Proteins in human basal cell carcinoma tumour interstitial fluid

Basal cell carcinoma is a common skin cancer arising from basal keratinocytes that rarely metastasizes. Small surgical biopsies were washed to remove blood and centrifuged, and the fluid that collected at the bottom of the tube was analysed. This tumour interstitial fluid bathes tumour and stromal cells and carries proteins they secrete, together with proteins filtered from blood.

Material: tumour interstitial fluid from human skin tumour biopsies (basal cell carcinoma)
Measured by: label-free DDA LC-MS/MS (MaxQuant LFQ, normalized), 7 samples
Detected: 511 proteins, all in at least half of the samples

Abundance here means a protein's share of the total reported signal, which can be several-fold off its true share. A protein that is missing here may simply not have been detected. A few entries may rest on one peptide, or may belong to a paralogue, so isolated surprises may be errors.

rank,gene,protein_name,share (%)
1,HBB,Hemoglobin subunit beta,5.1
2,TF,Serotransferrin,3.7
3,MYH9,Myosin-9,3.5
4,ENO1,Alpha-enolase,3.2
5,GAPDH,Glyceraldehyde-3-phosphate dehydrogenase,2.9
6,IGHG1,Immunoglobulin gamma-1 heavy chain,2.8
7,TPI1,Triosephosphate isomerase,1.8
8,FLNA,Filamin-A,1.8
9,CFL1,Cofilin-1,1.7
10,EEF1A1/EEF1A1P5,Elongation factor 1-alpha 1,1.6
11,PPIA,Peptidyl-prolyl cis-trans isomerase A,1.5
12,PKM,Pyruvate kinase PKM,1.5
13,C3,Complement C3,1.4
14,GSTP1,Glutathione S-transferase P,1.4
15,APOA1,Apolipoprotein A-I,1.3
16,HBA1,Hemoglobin subunit alpha,1.3
17,YWHAZ,14-3-3 protein zeta/delta,1.3
18,PGK1,Phosphoglycerate kinase 1,1.3
19,TMSB4X,Thymosin beta-4,1.2
20,S100A9,Protein S100-A9,1.1
21,PRDX1,Peroxiredoxin-1,0.99
22,S100A8,Protein S100-A8,0.91
23,SERPINA1,Alpha-1-antitrypsin,0.9
24,A2M,Alpha-2-macroglobulin,0.9
25,PHGDH,D-3-phosphoglycerate dehydrogenase,0.78
26,ALDOA,Fructose-bisphosphate aldolase A,0.77
27,YWHAE,14-3-3 protein epsilon,0.75
28,EEF2,Elongation factor 2,0.73
29,MIF,Macrophage migration inhibitory factor,0.72
30,WDR1,WD repeat-containing protein 1,0.7
31,TAGLN2,Transgelin-2,0.67
32,LDHA,L-lactate dehydrogenase A chain,0.66
33,ANXA5,Annexin A5,0.64
34,DPYSL2,Dihydropyrimidinase-related protein 2,0.61
35,FGB,Fibrinogen beta chain,0.6
36,FGG,Fibrinogen gamma chain,0.6
37,PFN1,Profilin-1,0.59
38,VCL,Vinculin,0.55
39,HSP90AB1,Heat shock protein HSP 90-beta,0.53
40,HSP90AA1,Heat shock protein HSP 90-alpha,0.53
41,IGHA1,Immunoglobulin heavy constant alpha 1,0.53
42,TKT,Transketolase,0.51
43,HPX,Hemopexin,0.51
44,HSPA8,Heat shock cognate 71 kDa protein,0.5
45,GC,Vitamin D-binding protein,0.5
46,NCL,Nucleolin,0.48
47,PEBP1,Phosphatidylethanolamine-binding protein 1,0.48
48,FABP5,Fatty acid-binding protein 5,0.47
49,MDH1,"Malate dehydrogenase, cytoplasmic",0.45
50,UBA1,Ubiquitin-like modifier-activating enzyme 1,0.43
51,TUBB,Tubulin beta chain,0.42
52,SFN,14-3-3 protein sigma,0.42
53,FSCN1,Fascin,0.41
54,VIM,Vimentin,0.4
55,CAP1,Adenylyl cyclase-associated protein 1,0.4
56,ANXA1,Annexin A1,0.39
57,TAGLN,Transgelin,0.39
58,ACTN4,Alpha-actinin-4,0.38
59,PARK7,Parkinson disease protein 7,0.37
60,HP,Haptoglobin,0.37
61,PGAM1,Phosphoglycerate mutase 1,0.37
62,FGA,Fibrinogen alpha chain,0.36
63,YWHAQ,14-3-3 protein theta,0.36
64,HSP90B1,Endoplasmin,0.36
65,MYL6,Myosin light polypeptide 6,0.35
66,HSPA1B/HSPA1A,Heat shock 70 kDa protein 1B,0.35
67,PRDX2,Peroxiredoxin-2,0.35
68,TLN1,Talin-1,0.34
69,SERPINB5,Serpin B5,0.33
70,AHNAK,Neuroblast differentiation-associated protein AHNAK,0.33
71,ORM1,Alpha-1-acid glycoprotein 1,0.33
72,IGHG2,Immunoglobulin heavy constant gamma 2,0.33
73,GDI2,Rab GDP dissociation inhibitor beta,0.33
74,CLIC1,Chloride intracellular channel protein 1,0.32
75,S100A11,Protein S100-A11,0.32
76,GPI,Glucose-6-phosphate isomerase,0.31
77,AHCY,Adenosylhomocysteinase,0.29
78,PDIA3,Protein disulfide-isomerase A3,0.29
79,ARHGDIA,Rho GDP-dissociation inhibitor 1,0.28
80,MSN,Moesin,0.27
81,LCP1,Plastin-2,0.27
82,UGP2,UTP--glucose-1-phosphate uridylyltransferase,0.26
83,GSN,Gelsolin,0.26
84,RAN,GTP-binding nuclear protein Ran,0.26
85,APOA2,Apolipoprotein A-II,0.25
86,RPS27A/UBA52/UBB/…,Ubiquitin-ribosomal protein eS31 fusion protein,0.24
87,YWHAG,14-3-3 protein gamma,0.24
88,CAPG,Macrophage-capping protein,0.24
89,PGM1,Phosphoglucomutase-1,0.24
90,IGKC,Immunoglobulin kappa constant,0.24
91,VCP,Transitional endoplasmic reticulum ATPase,0.23
92,YWHAB,14-3-3 protein beta/alpha,0.23
93,HNRNPK,Heterogeneous nuclear ribonucleoprotein K,0.22
94,LDHB,L-lactate dehydrogenase B chain,0.22
95,MAP4,Microtubule-associated protein 4,0.22
96,HMGB1,High mobility group protein B1,0.21
97,IQGAP1,Ras GTPase-activating-like protein IQGAP1,0.21
98,PYGB,"Glycogen phosphorylase, brain form",0.21
99,CAND1,Cullin-associated NEDD8-dissociated protein 1,0.21
100,AKR1A1,Aldo-keto reductase family 1 member A1,0.21
101,PRDX6,Peroxiredoxin-6,0.2
102,TXN,Thioredoxin,0.2
103,ANXA3,Annexin A3,0.2
104,RNH1,Ribonuclease inhibitor,0.2
105,NDRG1,Protein NDRG1,0.2
106,HSPA4,Heat shock 70 kDa protein 4,0.2
107,ADH5,Alcohol dehydrogenase class-3,0.2
108,DYNC1H1,Cytoplasmic dynein 1 heavy chain 1,0.2
109,CFH,Complement factor H,0.2
110,CAST,Calpastatin,0.2
111,CALM3/CALM2/CALM1,Calmodulin-3,0.19
112,ACTR3,Actin-related protein 3,0.19
113,PGD,"6-phosphogluconate dehydrogenase, decarboxylating",0.19
114,CSTB,Cystatin-B,0.19
115,EEF1G,Elongation factor 1-gamma,0.19
116,EZR,Ezrin,0.19
117,TALDO1,Transaldolase,0.19
118,CALML5,Calmodulin-like protein 5,0.18
119,ANXA2/ANXA2P2,Annexin A2,0.18
120,CP,Ceruloplasmin,0.18
121,P4HB,Protein disulfide-isomerase,0.17
122,ACTN1,Alpha-actinin-1,0.17
123,IVL,Involucrin,0.16
124,HBD,Hemoglobin subunit delta,0.16
125,HDGF,Hepatoma-derived growth factor,0.16
126,DBI,Acyl-CoA-binding protein,0.16
127,DPYSL3,Dihydropyrimidinase-related protein 3,0.15
128,TPM4,Tropomyosin alpha-4 chain,0.15
129,CFB,Complement factor B,0.15
130,PREP,Prolyl endopeptidase,0.15
131,PRDX5,"Peroxiredoxin-5, mitochondrial",0.14
132,PDIA4,Protein disulfide-isomerase A4,0.14
133,ORM2,Alpha-1-acid glycoprotein 2,0.14
134,DSTN,Destrin,0.14
135,ARHGDIB,Rho GDP-dissociation inhibitor 2,0.14
136,ALDOC,Fructose-bisphosphate aldolase C,0.14
137,AHSG,Alpha-2-HS-glycoprotein,0.14
138,ESD,S-formylglutathione hydrolase,0.14
139,CAPZA1,F-actin-capping protein subunit alpha-1,0.14
140,XRCC6,X-ray repair cross-complementing protein 6,0.14
141,HSPA5,Endoplasmic reticulum chaperone BiP,0.14
142,EEF1D,Elongation factor 1-delta,0.14
143,PSME1,Proteasome activator complex subunit 1,0.14
144,RPLP2,Large ribosomal subunit protein P2,0.14
145,CNDP2,Cytosolic non-specific dipeptidase,0.14
146,APEX1,DNA repair nuclease/redox regulator APEX1,0.13
147,SET/SETSIP,Protein SET,0.13
148,SOD1,Superoxide dismutase [Cu-Zn],0.13
149,HNRNPU,Heterogeneous nuclear ribonucleoprotein U,0.13
150,NAMPT,Nicotinamide phosphoribosyltransferase,0.13
151,SSB,Lupus La protein,0.13
152,FKBP1A,Peptidyl-prolyl cis-trans isomerase FKBP1A,0.13
153,HNRNPD,Heterogeneous nuclear ribonucleoprotein D0,0.13
154,GLO1,Lactoylglutathione lyase,0.13
155,SERPINA3,Alpha-1-antichymotrypsin,0.13
156,PPA1,Inorganic pyrophosphatase,0.13
157,KNG1,Kininogen-1,0.13
158,APOA4,Apolipoprotein A-IV,0.13
159,LAP3,Cytosol aminopeptidase,0.12
160,ATIC,Bifunctional purine biosynthesis protein ATIC,0.12
161,HSPB1,Heat shock protein beta-1,0.12
162,IGHG3,Immunoglobulin heavy constant gamma 3,0.12
163,RACK1,Small ribosomal subunit protein RACK1,0.12
164,EIF4A1,Eukaryotic initiation factor 4A-I,0.12
165,LUM,Lumican,0.12
166,AARS1,"Alanine--tRNA ligase, cytoplasmic",0.12
167,GSTO1,Glutathione S-transferase omega-1,0.12
168,MTHFD1,"C-1-tetrahydrofolate synthase, cytoplasmic",0.12
169,STIP1,Stress-induced-phosphoprotein 1,0.12
170,PRKAR2A,cAMP-dependent protein kinase type II-alpha regulatory subunit,0.11
171,POSTN,Periostin,0.11
172,EEF1B2,Elongation factor 1-beta,0.11
173,LTA4H,Leukotriene A-4 hydrolase,0.11
174,RPSA,Small ribosomal subunit protein uS2,0.11
175,S100A7,Protein S100-A7,0.11
176,CBR1,Carbonyl reductase [NADPH] 1,0.11
177,NASP,Nuclear autoantigenic sperm protein,0.11
178,IDH1,Isocitrate dehydrogenase [NADP] cytoplasmic,0.11
179,A1BG,Alpha-1B-glycoprotein,0.11
180,MYL12A/MYL12B,Myosin regulatory light chain 12A,0.11
181,XRCC5,X-ray repair cross-complementing protein 5,0.1
182,DDAH2,Putative hydrolase DDAH2,0.1
183,FLNB,Filamin-B,0.1
184,FASN,Fatty acid synthase,0.1
185,PSMA7,Proteasome subunit alpha type-7,0.1
186,PA2G4,Proliferation-associated protein 2G4,0.1
187,PTGES3,Prostaglandin E synthase 3,0.099
188,IGHG4,Immunoglobulin heavy constant gamma 4,0.099
189,PLS3,Plastin-3,0.098
190,PSMA5,Proteasome subunit alpha type-5,0.097
191,ARPC1B,Actin-related protein 2/3 complex subunit 1B,0.096
192,S100A4,Protein S100-A4,0.095
193,GLOD4,Glyoxalase domain-containing protein 4,0.093
194,TYMP,Thymidine phosphorylase,0.092
195,PSMA6,Proteasome subunit alpha type-6,0.091
196,NUTF2,Nuclear transport factor 2,0.088
197,RPS12,Small ribosomal subunit protein eS12,0.088
198,EIF5A/EIF5AL1,Eukaryotic translation initiation factor 5A-1,0.087
199,SH3BGRL,Adapter SH3BGRL,0.087
200,CIRBP,Cold-inducible RNA-binding protein,0.087
201,CLTC,Clathrin heavy chain 1,0.087
202,PPP2R1A,Serine/threonine-protein phosphatase 2A 65 kDa regulatory subunit A alpha isoform,0.084
203,CAPZB,F-actin-capping protein subunit beta,0.084
204,CLIC4,Chloride intracellular channel protein 4,0.084
205,ALDH9A1,4-trimethylaminobutyraldehyde dehydrogenase,0.084
206,WARS1,"Tryptophan--tRNA ligase, cytoplasmic",0.083
207,NME1,Nucleoside diphosphate kinase A,0.083
208,SERPINF1,Pigment epithelium-derived factor,0.083
209,LGALS7,Galectin-7,0.082
210,CA1,Carbonic anhydrase 1,0.082
211,FBLN1,Fibulin-1,0.081
212,EPRS1,Bifunctional glutamate/proline--tRNA ligase,0.08
213,MAT2B,Methionine adenosyltransferase 2 subunit beta,0.078
214,HNRNPA2B1,Heterogeneous nuclear ribonucleoproteins A2/B1,0.078
215,APOB,Apolipoprotein B-100,0.077
216,CSRP1,Cysteine and glycine-rich protein 1,0.076
217,CALML3,Calmodulin-like protein 3,0.076
218,VARS1,Valine--tRNA ligase,0.076
219,HNRNPA1/HNRNPA1L2,Heterogeneous nuclear ribonucleoprotein A1,0.075
220,RNPEP,Aminopeptidase B,0.075
221,YWHAH,14-3-3 protein eta,0.074
222,TPT1,Translationally-controlled tumor protein,0.072
223,PSMA3,Proteasome subunit alpha type-3,0.072
224,ANP32A,Acidic leucine-rich nuclear phosphoprotein 32 family member A,0.072
225,NACA,Nascent polypeptide-associated complex subunit alpha,0.071
226,GDI1,Rab GDP dissociation inhibitor alpha,0.071
227,OTUB1,Ubiquitin thioesterase OTUB1,0.07
228,KIF5B,Kinesin-1 heavy chain,0.07
229,F2,Prothrombin,0.069
230,ACTR2,Actin-related protein 2,0.069
231,EIF4H,Eukaryotic translation initiation factor 4H,0.069
232,AKR1B1,Aldo-keto reductase family 1 member B1,0.069
233,PSMA4,Proteasome subunit alpha type-4,0.068
234,LGALS1,Galectin-1,0.068
235,NME2/NME2P1,Nucleoside diphosphate kinase B,0.067
236,CALR,Calreticulin,0.067
237,PDLIM1,PDZ and LIM domain protein 1,0.066
238,ALDH7A1,Alpha-aminoadipic semialdehyde dehydrogenase,0.066
239,NPM1,Nucleophosmin,0.065
240,DPP3,Dipeptidyl peptidase 3,0.065
241,MARCKS,Myristoylated alanine-rich C-kinase substrate,0.065
242,FN1,Fibronectin,0.064
243,SERPINC1,Antithrombin-III,0.064
244,ITIH2,Inter-alpha-trypsin inhibitor heavy chain H2,0.064
245,ACLY,ATP-citrate synthase,0.064
246,DBNL,Drebrin-like protein,0.064
247,ITIH1,Inter-alpha-trypsin inhibitor heavy chain H1,0.063
248,MAPRE1,Microtubule-associated protein RP/EB family member 1,0.063
249,SYNCRIP,Heterogeneous nuclear ribonucleoprotein Q,0.063
250,TXNDC17,Thioredoxin domain-containing protein 17,0.061
251,ARPC3,Actin-related protein 2/3 complex subunit 3,0.06
252,PAICS,Bifunctional phosphoribosylaminoimidazole carboxylase/phosphoribosylaminoimidazole succinocarboxamide synthetase,0.059
253,NPEPPS,Puromycin-sensitive aminopeptidase,0.059
254,CORO1A,Coronin-1A,0.058
255,PRKCSH,Glucosidase 2 subunit beta,0.058
256,APRT,Adenine phosphoribosyltransferase,0.057
257,USP5,Ubiquitin carboxyl-terminal hydrolase 5,0.057
258,HMGB2,High mobility group protein B2,0.055
259,TUBA4A,Tubulin alpha-4A chain,0.055
260,PAFAH1B1,Platelet-activating factor acetylhydrolase IB subunit beta,0.055
261,SEPTIN2,Septin-2,0.055
262,TBCA,Tubulin-specific chaperone A,0.054
263,ARPC4,Actin-related protein 2/3 complex subunit 4,0.052
264,SERPING1,Plasma protease C1 inhibitor,0.052
265,AMBP,Protein AMBP,0.052
266,ADK,Adenosine kinase,0.052
267,KPNB1,Importin subunit beta-1,0.051
268,RANBP1,Ran-specific GTPase-activating protein,0.051
269,RTCB,RNA-splicing ligase RtcB homolog,0.051
270,PGLS,6-phosphogluconolactonase,0.05
271,GART,Trifunctional purine biosynthetic protein adenosine-3,0.05
272,PLIN3,Perilipin-3,0.05
273,NARS1,"Asparagine--tRNA ligase, cytoplasmic",0.049
274,NUCKS1,Nuclear ubiquitous casein and cyclin-dependent kinase substrate 1,0.049
275,BLVRB,Flavin reductase (NADPH),0.049
276,PSMC3,26S proteasome regulatory subunit 6A,0.049
277,CRABP2,Cellular retinoic acid-binding protein 2,0.049
278,NAP1L4,Nucleosome assembly protein 1-like 4,0.049
279,RPL10A,Large ribosomal subunit protein uL1,0.048
280,VPS35,Vacuolar protein sorting-associated protein 35,0.048
281,SEPTIN7,Septin-7,0.047
282,RRBP1,Ribosome-binding protein 1,0.047
283,RPL6,Large ribosomal subunit protein eL6,0.046
284,HNRNPC/HNRNPCL4/HNRNPCL1/…,Heterogeneous nuclear ribonucleoproteins C1/C2,0.046
285,CAT,Catalase,0.046
286,DDX1,ATP-dependent RNA helicase DDX1,0.046
287,CAPZA2,F-actin-capping protein subunit alpha-2,0.045
288,CDC42,Cell division control protein 42 homolog,0.045
289,TWF1,Twinfilin-1,0.045
290,PSMD4,26S proteasome non-ATPase regulatory subunit 4,0.045
291,DDX39B,Spliceosome RNA helicase DDX39B,0.045
292,TXNL1,Thioredoxin-like protein 1,0.044
293,ILF2,Interleukin enhancer-binding factor 2,0.044
294,NAP1L1,Nucleosome assembly protein 1-like 1,0.043
295,PCBP1,Poly(rC)-binding protein 1,0.043
296,F13A1,Coagulation factor XIII A chain,0.043
297,RPLP0/RPLP0P6,Large ribosomal subunit protein uL10,0.043
298,CAPN1,Calpain-1 catalytic subunit,0.043
299,S100A6,Protein S100-A6,0.043
300,HPRT1,Hypoxanthine-guanine phosphoribosyltransferase,0.043
301,GSTM3,Glutathione S-transferase Mu 3,0.042
302,CASP14,Caspase-14,0.042
303,GGCT,Gamma-glutamylcyclotransferase,0.042
304,PSMD2,26S proteasome non-ATPase regulatory subunit 2,0.042
305,SEPTIN11,Septin-11,0.041
306,PRMT1,Protein arginine N-methyltransferase 1,0.04
307,GANAB,Neutral alpha-glucosidase AB,0.04
308,SEPTIN9,Septin-9,0.04
309,GARS1,Glycine--tRNA ligase,0.039
310,ALDH1A1,Aldehyde dehydrogenase 1A1,0.039
311,PGM2,Phosphopentomutase,0.038
312,COL1A1,Collagen alpha-1(I) chain,0.038
313,AZGP1,Zinc-alpha-2-glycoprotein,0.038
314,MDH2,"Malate dehydrogenase, mitochondrial",0.038
315,IPO5,Importin-5,0.038
316,CDV3,Protein CDV3 homolog,0.038
317,TGFBI,Transforming growth factor-beta-induced protein ig-h3,0.038
318,BASP1,Brain acid soluble protein 1,0.037
319,NSFL1C,NSFL1 cofactor p47,0.037
320,VTN,Vitronectin,0.037
321,PLG,Plasminogen,0.037
322,CKB,Creatine kinase B-type,0.036
323,COTL1,Coactosin-like protein,0.036
324,RAD23B,UV excision repair protein RAD23 homolog B,0.036
325,CPNE1,Copine-1,0.035
326,HNRNPA0,Heterogeneous nuclear ribonucleoprotein A0,0.035
327,HRG,Histidine-rich glycoprotein,0.035
328,HNRNPL,Heterogeneous nuclear ribonucleoprotein L,0.035
329,CBR3,Carbonyl reductase [NADPH] 3,0.035
330,TPM3,Tropomyosin alpha-3 chain,0.034
331,PFKL,"ATP-dependent 6-phosphofructokinase, liver type",0.034
332,PNP,Purine nucleoside phosphorylase,0.033
333,CA2,Carbonic anhydrase 2,0.033
334,EIF6,Eukaryotic translation initiation factor 6,0.033
335,RAB11B/RAB11A,Ras-related protein Rab-11B,0.033
336,CD44,CD44 antigen,0.033
337,DCN,Decorin,0.033
338,IGLL5/IGLC1,Immunoglobulin lambda-1 light chain,0.033
339,NIT2,Omega-amidase NIT2,0.032
340,TUBB6,Tubulin beta-6 chain,0.032
341,PSMD1,26S proteasome non-ATPase regulatory subunit 1,0.031
342,RPL12,Large ribosomal subunit protein uL11,0.031
343,GRHPR,Glyoxylate reductase/hydroxypyruvate reductase,0.031
344,CMPK1,UMP-CMP kinase,0.031
345,ABRACL,Costars family protein ABRACL,0.031
346,ATP6V1A,V-type proton ATPase catalytic subunit A,0.031
347,STRAP,Serine-threonine kinase receptor-associated protein,0.03
348,TSN,Translin,0.03
349,GOT1,"Aspartate aminotransferase, cytoplasmic",0.03
350,HNRNPR,Heterogeneous nuclear ribonucleoprotein R,0.03
351,CSE1L,Exportin-2,0.029
352,CDC37,Hsp90 co-chaperone Cdc37,0.029
353,SAE1,SUMO-activating enzyme subunit 1,0.029
354,OLA1,Obg-like ATPase 1,0.028
355,COPG1,Coatomer subunit gamma-1,0.028
356,COL6A3,Collagen alpha-3(VI) chain,0.028
357,PSMC4,26S proteasome regulatory subunit 6B,0.028
358,TKFC,Triokinase/FMN cyclase,0.028
359,CBX3,Chromobox protein homolog 3,0.028
360,XPNPEP1,Xaa-Pro aminopeptidase 1,0.027
361,RAB7A,Ras-related protein Rab-7a,0.027
362,HEBP2,Heme-binding protein 2,0.027
363,PEA15,Astrocytic phosphoprotein PEA-15,0.027
364,LMNA,Prelamin-A/C,0.027
365,RPLP1,Large ribosomal subunit protein P1,0.027
366,JCHAIN,Immunoglobulin J chain,0.027
367,TTLL12,Tubulin--tyrosine ligase-like protein 12,0.026
368,RPS20,Small ribosomal subunit protein uS10,0.026
369,XPO1,Exportin-1,0.026
370,ABHD14B,Putative protein-lysine deacylase ABHD14B,0.026
371,ENO2,Gamma-enolase,0.026
372,SPTAN1,"Spectrin alpha chain, non-erythrocytic 1",0.026
373,GSS,Glutathione synthetase,0.026
374,SORD,Sorbitol dehydrogenase,0.025
375,CTSB,Cathepsin B,0.025
376,APCS,Serum amyloid P-component,0.025
377,TTR,Transthyretin,0.025
378,AFM,Afamin,0.025
379,ATP6V1B2,"V-type proton ATPase subunit B, brain isoform",0.025
380,APOH,Beta-2-glycoprotein 1,0.024
381,SNX2,Sorting nexin-2,0.024
382,ANP32E,Acidic leucine-rich nuclear phosphoprotein 32 family member E,0.024
383,HUWE1,E3 ubiquitin-protein ligase HUWE1,0.024
384,PDXK,Pyridoxal kinase,0.024
385,C11orf54,Ester hydrolase C11orf54,0.024
386,P0DOX7,Immunoglobulin kappa light chain,0.024
387,TWF2,Twinfilin-2,0.024
388,ITIH4,Inter-alpha-trypsin inhibitor heavy chain H4,0.024
389,APOE,Apolipoprotein E,0.024
390,PDLIM5,PDZ and LIM domain protein 5,0.024
391,CLU,Clusterin,0.024
392,PSAT1,Phosphoserine aminotransferase,0.024
393,IGKV4-1,Immunoglobulin kappa variable 4-1,0.023
394,CORO1C,Coronin-1C,0.023
395,ANP32B,Acidic leucine-rich nuclear phosphoprotein 32 family member B,0.023
396,ASS1,Argininosuccinate synthase,0.023
397,HNRNPA3,Heterogeneous nuclear ribonucleoprotein A3,0.023
398,EIF4B,Eukaryotic translation initiation factor 4B,0.022
399,GFUS,GDP-L-fucose synthase,0.022
400,COPB2,Coatomer subunit beta',0.022
401,SKP1,S-phase kinase-associated protein 1,0.022
402,CAPN2,Calpain-2 catalytic subunit,0.022
403,ACO1,Cytoplasmic aconitate hydratase,0.022
404,UBA3,NEDD8-activating enzyme E1 catalytic subunit,0.022
405,DYNC1I2,Cytoplasmic dynein 1 intermediate chain 2,0.022
406,FDPS,Farnesyl pyrophosphate synthase,0.022
407,PDCD6IP,Programmed cell death 6-interacting protein,0.022
408,ENOPH1,Enolase-phosphatase E1,0.021
409,APEH,Acylamino-acid-releasing enzyme,0.021
410,C5,Complement C5,0.021
411,BLVRA,Biliverdin reductase A,0.02
412,LRRC47,Leucine-rich repeat-containing protein 47,0.02
413,TXNDC5,Thioredoxin domain-containing protein 5,0.02
414,SRSF2,Serine/arginine-rich splicing factor 2,0.02
415,NAGK,N-acetyl-D-glucosamine kinase,0.02
416,UCHL3,Ubiquitin carboxyl-terminal hydrolase isozyme L3,0.019
417,GPX1,Glutathione peroxidase 1,0.019
418,YBX3,Y-box-binding protein 3,0.019
419,G6PD,Glucose-6-phosphate 1-dehydrogenase,0.019
420,DCTN2,Dynactin subunit 2,0.019
421,PSMA2,Proteasome subunit alpha type-2,0.019
422,ATOX1,Copper transport protein ATOX1,0.019
423,GLRX3,Glutaredoxin-3,0.019
424,SRSF3,Serine/arginine-rich splicing factor 3,0.019
425,NUDT5,ADP-sugar pyrophosphatase,0.019
426,UBE2L3,Ubiquitin-conjugating enzyme E2 L3,0.019
427,IGHM,Immunoglobulin heavy constant mu,0.019
428,TUBA1C,Tubulin alpha-1C chain,0.019
429,BLMH,Bleomycin hydrolase,0.018
430,SPTBN1,"Spectrin beta chain, non-erythrocytic 1",0.018
431,COPE,Coatomer subunit epsilon,0.018
432,SH3BGRL3,SH3 domain-binding glutamic acid-rich-like protein 3,0.018
433,PSMC5,26S proteasome regulatory subunit 8,0.018
434,ACAT2,"Acetyl-CoA acetyltransferase, cytosolic",0.018
435,C1S,Complement C1s subcomponent,0.018
436,HSPA2,Heat shock-related 70 kDa protein 2,0.018
437,COL12A1,Collagen alpha-1(XII) chain,0.018
438,SARNP,SAP domain-containing ribonucleoprotein,0.018
439,TPD52L2,Tumor protein D54,0.017
440,LSP1,Lymphocyte-specific protein 1,0.017
441,C9,Complement component C9,0.016
442,SAMHD1,Deoxynucleoside triphosphate triphosphohydrolase SAMHD1,0.016
443,ENSA,Alpha-endosulfine,0.016
444,CTSD,Cathepsin D,0.016
445,PHPT1,14 kDa phosphohistidine phosphatase,0.016
446,EEA1,Early endosome antigen 1,0.016
447,PPP1R7,Protein phosphatase 1 regulatory subunit 7,0.015
448,PSMB8,Proteasome subunit beta type-8,0.015
449,AIMP1,Aminoacyl tRNA synthase complex-interacting multifunctional protein 1,0.015
450,DNPEP,Aspartyl aminopeptidase,0.014
451,CD5L,CD5 antigen-like,0.014
452,COL3A1,Collagen alpha-1(III) chain,0.014
453,PMM2,Phosphomannomutase 2,0.014
454,PLEC,Plectin,0.014
455,C8A,Complement component C8 alpha chain,0.014
456,SHTN1,Shootin-1,0.014
457,DDX17,Probable ATP-dependent RNA helicase DDX17,0.013
458,ERH,Enhancer of rudimentary homolog,0.013
459,PCMT1,Protein-L-isoaspartate(D-aspartate) O-methyltransferase,0.013
460,NAPRT,Nicotinate phosphoribosyltransferase,0.013
461,MYG1,MYG1 exonuclease,0.012
462,CFI,Complement factor I,0.012
463,ACTR1A,Alpha-centractin,0.012
464,VAT1,Synaptic vesicle membrane protein VAT-1 homolog,0.012
465,AK1,Adenylate kinase isoenzyme 1,0.012
466,ATP6V1G1,V-type proton ATPase subunit G 1,0.012
467,ARHGAP1,Rho GTPase-activating protein 1,0.011
468,C1QB,Complement C1q subcomponent subunit B,0.011
469,IDE,Insulin-degrading enzyme,0.011
470,ADIRF,Adipogenesis regulatory factor,0.011
471,C6,Complement component C6,0.011
472,DHX9,ATP-dependent RNA helicase A,0.011
473,PTPA,Serine/threonine-protein phosphatase 2A activator,0.01
474,PEPD,Xaa-Pro dipeptidase,0.01
475,GBE1,"1,4-alpha-glucan-branching enzyme",0.01
476,SERPIND1,Heparin cofactor 2,0.0097
477,CYCS,Cytochrome c,0.0096
478,C7,Complement component C7,0.0094
479,NDRG2,Protein NDRG2,0.0094
480,DCPS,m7GpppX diphosphatase,0.0093
481,HMGCS1,"Hydroxymethylglutaryl-CoA synthase, cytoplasmic",0.0093
482,PSMB2,Proteasome subunit beta type-2,0.009
483,IFI16,Gamma-interferon-inducible protein 16,0.0088
484,TRIM25,E3 ubiquitin/ISG15 ligase TRIM25,0.0088
485,LRG1,Leucine-rich alpha-2-glycoprotein,0.0088
486,CD163,Scavenger receptor cysteine-rich type 1 protein M130,0.0087
487,KCTD12,BTB/POZ domain-containing protein KCTD12,0.0087
488,KLKB1,Plasma kallikrein,0.0087
489,PGLYRP2,N-acetylmuramoyl-L-alanine amidase,0.0086
490,RBP4,Retinol-binding protein 4,0.0084
491,P0DOX2,Immunoglobulin alpha-2 heavy chain,0.0084
492,PRKAR1A,cAMP-dependent protein kinase type I-alpha regulatory subunit,0.0079
493,FH,"Fumarate hydratase, mitochondrial",0.0077
494,ZNF185,Zinc finger protein 185,0.0076
495,CLEC3B,Tetranectin,0.0074
496,CDH1,Cadherin-1,0.0073
497,TMOD3,Tropomodulin-3,0.0071
498,RAP1B/RAP1A/RAP1BL,Ras-related protein Rap-1b,0.0069
499,ME1,NADP-dependent malic enzyme,0.0068
500,JUP,Junction plakoglobin,0.0062
501,PUF60,Poly(U)-binding-splicing factor PUF60,0.0059
502,PTBP1,Polypyrimidine tract-binding protein 1,0.0056
503,HSPD1,"60 kDa heat shock protein, mitochondrial",0.0052
504,PXN,Paxillin,0.0052
505,C8B,Complement component C8 beta chain,0.005
506,CD109,CD109 antigen,0.0047
507,OPTN,Optineurin,0.0044
508,PYCARD,Apoptosis-associated speck-like protein containing a CARD,0.0043
509,STX7,Syntaxin-7,0.0042
510,GNAI2,Guanine nucleotide-binding protein G(i) subunit alpha-2,0.0036
511,PPM1F,Protein phosphatase 1F,0.0033

Blood and plasma proteins such as haemoglobin, serotransferrin, immunoglobulin G, complement C3, apolipoprotein A-I and alpha-2-macroglobulin rank near the top, so residual blood and plasma filtrate make up much of the fluid. Abundant cytosolic enzymes such as alpha-enolase, GAPDH, triosephosphate isomerase and pyruvate kinase also rank highly, which suggests that contents of cells damaged during biopsy are recovered along with genuinely secreted proteins.